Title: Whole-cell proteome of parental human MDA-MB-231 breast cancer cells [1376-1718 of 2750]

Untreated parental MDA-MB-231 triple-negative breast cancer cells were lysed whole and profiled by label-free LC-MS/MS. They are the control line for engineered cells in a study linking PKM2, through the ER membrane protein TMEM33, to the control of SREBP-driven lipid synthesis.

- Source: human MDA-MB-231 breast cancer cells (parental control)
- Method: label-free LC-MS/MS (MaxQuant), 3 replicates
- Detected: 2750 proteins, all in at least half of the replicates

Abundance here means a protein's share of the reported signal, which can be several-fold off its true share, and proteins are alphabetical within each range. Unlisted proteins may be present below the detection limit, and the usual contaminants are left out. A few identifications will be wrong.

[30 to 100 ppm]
AAMP (Angio-associated migratory cell protein); ABCD3 (ATP-binding cassette sub-family D member 3); ABCF3 (ATP-binding cassette sub-family F member 3); ABHD10 (Palmitoyl-protein thioesterase ABHD10, mitochondrial); ACACA (Acetyl-CoA carboxylase 1); ACADSB (Short/branched chain specific acyl-CoA dehydrogenase, mitochondrial); AFG3L2 (Mitochondrial inner membrane m-AAA protease component AFG3L2); AK4 (Adenylate kinase 4, mitochondrial); AKAP8 (A-kinase anchor protein 8); AKAP8L (A-kinase anchor protein 8-like).
AKR7A2 (Aflatoxin B1 aldehyde reductase member 2); AMPD2 (AMP deaminase 2); ANAPC7 (Anaphase-promoting complex subunit 7); AP1B1 (AP-1 complex subunit beta-1); AP2A2 (AP-2 complex subunit alpha-2); ARHGAP18 (Rho GTPase-activating protein 18); ARHGAP29 (Rho GTPase-activating protein 29); ARL1 (ADP-ribosylation factor-like protein 1); ARL8B (ADP-ribosylation factor-like protein 8B); ASPH (Aspartyl/asparaginyl beta-hydroxylase).
ATG3 (Ubiquitin-like-conjugating enzyme ATG3); ATL2 (Atlastin-2); ATP5F1EP2/ATP5F1E (ATP synthase subunit epsilon-like protein, mitochondrial); ATP5MF (ATP synthase F(0) complex subunit f, mitochondrial); ATP5MJ (ATP synthase F(0) complex subunit j, mitochondrial); ATP5MK (ATP synthase F(0) complex subunit k, mitochondrial); ATP6V1E1 (V-type proton ATPase subunit E 1); BDH1 (D-beta-hydroxybutyrate dehydrogenase, mitochondrial); BICD2 (Protein bicaudal D homolog 2); BLVRA (Biliverdin reductase A).
CALD1 (Caldesmon); CAPZA2 (F-actin-capping protein subunit alpha-2); CARM1 (Histone-arginine methyltransferase CARM1); CAVIN2 (Caveolae-associated protein 2); CBR3 (Carbonyl reductase [NADPH] 3); CCDC86 (Coiled-coil domain-containing protein 86); CDC73 (Parafibromin); CDK2 (Cyclin-dependent kinase 2); CEBPZ (CCAAT/enhancer-binding protein zeta); CHTOP (Chromatin target of PRMT1 protein).
CIAO1 (Probable cytosolic iron-sulfur protein assembly protein CIAO1); CIAO2B (Cytosolic iron-sulfur assembly component 2B); CISD1 (CDGSH iron-sulfur domain-containing protein 1); CKS1B (Cyclin-dependent kinases regulatory subunit 1); CLASP2 (CLIP-associating protein 2); CLGN (Calmegin); CLINT1 (Clathrin interactor 1); CLTB (Clathrin light chain B); CNOT1 (CCR4-NOT transcription complex subunit 1); CNP (2',3'-cyclic-nucleotide 3'-phosphodiesterase).
COLGALT1 (Procollagen galactosyltransferase 1); COPS5 (COP9 signalosome complex subunit 5); COPS8 (COP9 signalosome complex subunit 8); COX17 (Cytochrome c oxidase copper chaperone); CRK (Adapter molecule crk); CRKL (Crk-like protein); CRTAP (Cartilage-associated protein); CRYZ (Quinone oxidoreductase); CSNK2A2 (Casein kinase II subunit alpha'); CTNNBL1 (Beta-catenin-like protein 1).
CZIB (CXXC motif containing zinc binding protein); DAP3 (Small ribosomal subunit protein mS29); DCAF8 (DDB1- and CUL4-associated factor 8); DCUN1D1 (DCN1-like protein 1); DDAH2 (Putative hydrolase DDAH2); DDX50 (ATP-dependent RNA helicase DDX50); DDX54 (ATP-dependent RNA helicase DDX54); DECR1 (2,4-dienoyl-CoA reductase [(3E)-enoyl-CoA-producing], mitochondrial); DLG1 (Disks large homolog 1); DNMBP (Dynamin-binding protein).
DNTTIP2 (Deoxynucleotidyltransferase terminal-interacting protein 2); DPY30 (Protein dpy-30 homolog); DR1 (Protein Dr1); DRAP1 (Dr1-associated corepressor); DSP (Desmoplakin); DUSP12 (Dual specificity protein phosphatase 12); DYNLL2 (Dynein light chain 2, cytoplasmic); ECHDC1 (Ethylmalonyl-CoA decarboxylase); ECI2 (Enoyl-CoA delta isomerase 2); EDC4 (Enhancer of mRNA-decapping protein 4).
EIF2AK2 (Interferon-induced, double-stranded RNA-activated protein kinase); EIF2B5 (Translation initiation factor eIF2B subunit epsilon); ELAC2 (Zinc phosphodiesterase ELAC protein 2); EMC1 (ER membrane protein complex subunit 1); EML4 (Echinoderm microtubule-associated protein-like 4); ENSA (Alpha-endosulfine); EPS8L2 (Epidermal growth factor receptor kinase substrate 8-like protein 2); ESF1 (ESF1 homolog); EXOSC2 (Exosome complex component RRP4); F3 (Tissue factor).
FAF1 (FAS-associated factor 1); FAF2 (FAS-associated factor 2); FAM107B (Protein FAM107B); FAM120A (Constitutive coactivator of PPAR-gamma-like protein 1); FAM136A (Protein FAM136A); FAM98B (Protein FAM98B); FERMT2 (Fermitin family homolog 2); FIP1L1 (Pre-mRNA 3'-end-processing factor FIP1); FKBP2 (Peptidyl-prolyl cis-trans isomerase FKBP2); FTH1 (Ferritin heavy chain).
FUBP1 (Far upstream element-binding protein 1); FXR2 (RNA-binding protein FXR2); GALE (UDP-glucose 4-epimerase); GAMT (Guanidinoacetate N-methyltransferase); GATAD2B (Transcriptional repressor p66-beta); GBF1 (Golgi-specific brefeldin A-resistance guanine nucleotide exchange factor 1); GHITM (Growth hormone-inducible transmembrane protein); GNAS (Guanine nucleotide-binding protein G(s) subunit alpha isoforms XLas); GNPDA1 (Glucosamine-6-phosphate deaminase 1); GORASP2 (Golgi reassembly-stacking protein 2).
GPD2 (Glycerol-3-phosphate dehydrogenase, mitochondrial); GPX1 (Glutathione peroxidase 1); GRHPR (Glyoxylate reductase/hydroxypyruvate reductase); H1-0 (Histone H1.0); HACD3 (Very-long-chain (3R)-3-hydroxyacyl-CoA dehydratase 3); HADH (Hydroxyacyl-coenzyme A dehydrogenase, mitochondrial); HCFC1 (Host cell factor 1); HDAC1 (Histone deacetylase 1); HDHD5 (Haloacid dehalogenase-like hydrolase domain-containing 5); HEBP1 (Heme-binding protein 1).
HERC4 (Probable E3 ubiquitin-protein ligase HERC4); HIBADH (3-hydroxyisobutyrate dehydrogenase, mitochondrial); HMOX2 (Heme oxygenase 2); HSDL2 (Hydroxysteroid dehydrogenase-like protein 2); HSP90AB4P (Putative heat shock protein HSP 90-beta 4); HTATSF1 (17S U2 SnRNP complex component HTATSF1); HYPK (Huntingtin-interacting protein K); IDI1 (Isopentenyl-diphosphate Delta-isomerase 1); IK (Protein Red); ILKAP (Integrin-linked kinase-associated serine/threonine phosphatase 2C).
IMPA1 (Inositol monophosphatase 1); IPO9 (Importin-9); KYNU (Kynureninase); LACTB2 (Endoribonuclease LACTB2); LARP4 (La-related protein 4); LBR (Delta(14)-sterol reductase LBR); LETM1 (Mitochondrial proton/calcium exchanger protein); LGALS3BP (Galectin-3-binding protein); LPXN (Leupaxin); LSG1 (Large subunit GTPase 1 homolog).
LSM4 (U6 snRNA-associated Sm-like protein LSm4); LSM6 (U6 snRNA-associated Sm-like protein LSm6); LSM8 (U6 snRNA-associated Sm-like protein LSm8); LUC7L (Putative RNA-binding protein Luc7-like 1); LYPLA2 (Acyl-protein thioesterase 2); M6PR (Cation-dependent mannose-6-phosphate receptor); MAGED2 (Melanoma-associated antigen D2); MAP2K1 (Dual specificity mitogen-activated protein kinase kinase 1); MCFD2 (Multiple coagulation factor deficiency protein 2); MCRIP1 (Mapk-regulated corepressor-interacting protein 1).
ME1 (NADP-dependent malic enzyme); MESD (LRP chaperone MESD); METAP1 (Methionine aminopeptidase 1); MMP14 (Matrix metalloproteinase-14); MPST (3-mercaptopyruvate sulfurtransferase); MRE11 (Double-strand break repair protein MRE11); MRPL37 (Large ribosomal subunit protein mL37); MRPL45 (Large ribosomal subunit protein mL45); MRPS22 (Small ribosomal subunit protein mS22); MRPS7 (Small ribosomal subunit protein uS7m).
MTCH1 (Mitochondrial carrier homolog 1); MTDH (Protein LYRIC); MTHFD1L (Monofunctional C1-tetrahydrofolate synthase, mitochondrial); MYCBP (c-Myc-binding protein); MYG1 (MYG1 exonuclease); MYH14 (Myosin-14); NAA25 (N-alpha-acetyltransferase 25, NatB auxiliary subunit); NAE1 (NEDD8-activating enzyme E1 regulatory subunit); NAGK (N-acetyl-D-glucosamine kinase); NCBP1 (Nuclear cap-binding protein subunit 1).
NDRG3 (Protein NDRG3); NDUFA4 (Cytochrome c oxidase subunit NDUFA4); NDUFA9 (NADH dehydrogenase [ubiquinone] 1 alpha subcomplex subunit 9, mitochondrial); NDUFAB1 (Acyl carrier protein, mitochondrial); NDUFS2 (NADH dehydrogenase [ubiquinone] iron-sulfur protein 2, mitochondrial); NDUFS3 (NADH dehydrogenase [ubiquinone] iron-sulfur protein 3, mitochondrial); NDUFV1 (NADH dehydrogenase [ubiquinone] flavoprotein 1, mitochondrial); NFKB2 (Nuclear factor NF-kappa-B p100 subunit); NFU1 (NFU1 iron-sulfur cluster scaffold homolog, mitochondrial); NLE1 (Notchless protein homolog 1).
NMD3 (60S ribosomal export protein NMD3); NOC2L (Nucleolar complex protein 2 homolog); NOMO1/NOMO3/NOMO2 (BOS complex subunit NOMO1); NSDHL (Sterol-4-alpha-carboxylate 3-dehydrogenase, decarboxylating); NUCB2 (Nucleobindin-2); NUFIP2 (FMR1-interacting protein NUFIP2); NUP133 (Nuclear pore complex protein Nup133); NUP214 (Nuclear pore complex protein Nup214); NUP62 (Nuclear pore glycoprotein p62); OGFR (Opioid growth factor receptor).
OGT (UDP-N-acetylglucosamine--peptide N-acetylglucosaminyltransferase 110 kDa subunit); OSBP (Oxysterol-binding protein 1); OSBPL3 (Oxysterol-binding protein-related protein 3); OSBPL8 (Oxysterol-binding protein-related protein 8); PAFAH1B1 (Platelet-activating factor acetylhydrolase IB subunit beta); PAIP1 (Polyadenylate-binding protein-interacting protein 1); PATL1 (Protein PAT1 homolog 1); PCNP (PEST proteolytic signal-containing nuclear protein); PCYOX1 (Prenylcysteine oxidase 1); PCYT1A (Choline-phosphate cytidylyltransferase A).
PDCD11 (Protein RRP5 homolog); PDCL3 (Phosducin-like protein 3); PDS5A (Sister chromatid cohesion protein PDS5 homolog A); PDS5B (Sister chromatid cohesion protein PDS5 homolog B); PFAS (Phosphoribosylformylglycinamidine synthase); PFDN4 (Prefoldin subunit 4); PGP (Glycerol-3-phosphate phosphatase); PHF6 (PHD finger protein 6); PHLDA1 (Pleckstrin homology-like domain family A member 1); PIN1 (Peptidyl-prolyl cis-trans isomerase NIMA-interacting 1).
PKN2 (Serine/threonine-protein kinase N2); PLAA (Phospholipase A-2-activating protein); PLAT (Tissue-type plasminogen activator); PODXL (Podocalyxin); POLDIP3 (Polymerase delta-interacting protein 3); POLR1C (DNA-directed RNA polymerases I and III subunit RPAC1); POLR2B (DNA-directed RNA polymerase II subunit RPB2); POLR2H (DNA-directed RNA polymerases I, II, and III subunit RPABC3); POR (NADPH--cytochrome P450 reductase); PPA2 (Inorganic pyrophosphatase 2, mitochondrial).
PPP1R14B (Protein phosphatase 1 regulatory subunit 14B); PPP1R18 (Phostensin); PPP1R2/PPP1R2B (Protein phosphatase inhibitor 2); PPP2R2A (Serine/threonine-protein phosphatase 2A 55 kDa regulatory subunit B alpha isoform); PPP3CA (Protein phosphatase 3 catalytic subunit alpha); PPP3R1 (Calcineurin subunit B type 1); PPP5C (Serine/threonine-protein phosphatase 5); PRKAA1 (5'-AMP-activated protein kinase catalytic subunit alpha-1); PRNP (Major prion protein); PRPF31 (U4/U6 small nuclear ribonucleoprotein Prp31).
PRPSAP1 (Phosphoribosyl pyrophosphate synthase-associated protein 1); PRRC2A (Protein PRRC2A); PSMB8 (Proteasome subunit beta type-8); PSMD10 (26S proteasome non-ATPase regulatory subunit 10); PSPH (Phosphoserine phosphatase); PTMS (Parathymosin); PTRH2 (Peptidyl-tRNA hydrolase 2, mitochondrial); PTTG1IP (Pituitary tumor-transforming gene 1 protein-interacting protein); PUM3 (Pumilio homolog 3); PWP1 (Periodic tryptophan protein 1 homolog).
PWP2 (Periodic tryptophan protein 2 homolog); QKI (KH domain-containing RNA-binding protein QKI); RAD23A (UV excision repair protein RAD23 homolog A); RANBP3 (Ran-binding protein 3); RAP2B (Ras-related protein Rap-2b); RBBP9 (Serine hydrolase RBBP9); RELA (Transcription factor p65); RFC3 (Replication factor C subunit 3); RFC5 (Replication factor C subunit 5); RIOX2 (Ribosomal oxygenase 2).
RNF20 (E3 ubiquitin-protein ligase BRE1A); RRAS2 (Ras-related protein R-Ras2); RRS1 (Ribosome biogenesis regulatory protein homolog); RSU1 (Ras suppressor protein 1); SAFB2 (Scaffold attachment factor B2); SAMHD1 (Deoxynucleoside triphosphate triphosphohydrolase SAMHD1); SCAMP3 (Secretory carrier-associated membrane protein 3); SEH1L (Nucleoporin SEH1); SEPTIN10 (Septin-10); SERPINB6 (Serpin B6).
SF3B4 (Splicing factor 3B subunit 4); SF3B6 (Splicing factor 3B subunit 6); SH3BGRL (Adapter SH3BGRL); SLC25A1 (Tricarboxylate transport protein, mitochondrial); SLC25A13 (Electrogenic aspartate/glutamate antiporter SLC25A13, mitochondrial); SLC25A22/SLC25A18 (Mitochondrial glutamate carrier 1); SLC7A11 (Cystine/glutamate transporter); SLC7A5 (Large neutral amino acids transporter small subunit 1); SMYD3 (Histone-lysine N-methyltransferase SMYD3); SNAP23 (Synaptosomal-associated protein 23).
SNX1 (Sorting nexin-1); SNX2 (Sorting nexin-2); SNX6 (Sorting nexin-6); SON (Protein SON); SPATS2L (SPATS2-like protein); SRRM1 (Serine/arginine repetitive matrix protein 1); SRSF10 (Serine/arginine-rich splicing factor 10); SRSF11 (Serine/arginine-rich splicing factor 11); STAM (Signal transducing adapter molecule 1); STK26 (Serine/threonine-protein kinase 26).
STT3B (Dolichyl-diphosphooligosaccharide--protein glycosyltransferase subunit STT3B); SUMF2 (Inactive C-alpha-formylglycine-generating enzyme 2); SUPT5H (Transcription elongation factor SPT5); SWAP70 (Switch-associated protein 70); SYAP1 (Synapse-associated protein 1); TACO1 (Translational activator of cytochrome c oxidase 1); TBCB (Tubulin-folding cofactor B); TBCD (Tubulin-specific chaperone D); TBL1XR1 (F-box-like/WD repeat-containing protein TBL1XR1); TBRG4 (FAST kinase domain-containing protein 4).
TES (Testin); THEM6 (Protein THEM6); TIMM50 (Mitochondrial import inner membrane translocase subunit TIM50); TIMM9 (Mitochondrial import inner membrane translocase subunit Tim9); TIPRL (TIP41-like protein); TM9SF3 (Transmembrane 9 superfamily member 3); TMCO1 (Calcium load-activated calcium channel); TMED4 (Transmembrane emp24 domain-containing protein 4); TMED7 (Transmembrane emp24 domain-containing protein 7); TMEM263 (Transmembrane protein 263).
TMEM43 (Transmembrane protein 43); TNPO2 (Transportin-2); TNPO3 (Transportin-3); TOMM5 (Mitochondrial import receptor subunit TOM5 homolog); TOR1AIP1 (Torsin-1A-interacting protein 1); TPX2 (Targeting protein for Xklp2); TRIP6 (Thyroid receptor-interacting protein 6); TRIR (Telomerase RNA component interacting RNase); TSR1 (Pre-rRNA-processing protein TSR1 homolog); TTC1 (Tetratricopeptide repeat protein 1).
TTC38 (Tetratricopeptide repeat protein 38); TUBA4A (Tubulin alpha-4A chain); TUBB3 (Tubulin beta-3 chain); TXLNG (Gamma-taxilin); UBA3 (NEDD8-activating enzyme E1 catalytic subunit); UBL5 (Ubiquitin-like protein 5); UBLCP1 (Ubiquitin-like domain-containing CTD phosphatase 1); UBTF (Nucleolar transcription factor 1); UBXN7 (UBX domain-containing protein 7); UCHL5 (Ubiquitin carboxyl-terminal hydrolase isozyme L5).
UFM1 (Ubiquitin-fold modifier 1); UGGT1 (UDP-glucose:glycoprotein glucosyltransferase 1); UQCRB (Cytochrome b-c1 complex subunit 7); UQCRH/UQCRHL (Cytochrome b-c1 complex subunit 6, mitochondrial); USP9X (Ubiquitin carboxyl-terminal hydrolase 9X); UTP15 (U3 small nucleolar RNA-associated protein 15 homolog); UTP20 (Small subunit processome component 20 homolog); UTP4 (U3 small nucleolar RNA-associated protein 4 homolog); VAC14 (Protein VAC14 homolog); VAMP3 (Vesicle-associated membrane protein 3).
VPS28 (Vacuolar protein sorting-associated protein 28 homolog); VTA1 (Vacuolar protein sorting-associated protein VTA1 homolog); WBP2 (WW domain-binding protein 2); WDR82 (WD repeat-containing protein 82); YBX3 (Y-box-binding protein 3); YKT6 (Synaptobrevin homolog YKT6); YLPM1 (YLP motif-containing protein 1); YME1L1 (ATP-dependent zinc metalloprotease YME1L1); ZC3H15 (Zinc finger CCCH domain-containing protein 15); ZMPSTE24 (CAAX prenyl protease 1 homolog).
ZNF207 (BUB3-interacting and GLEBS motif-containing protein ZNF207); ZPR1 (Zinc finger protein ZPR1); ZRANB2 (Zinc finger Ran-binding domain-containing protein 2).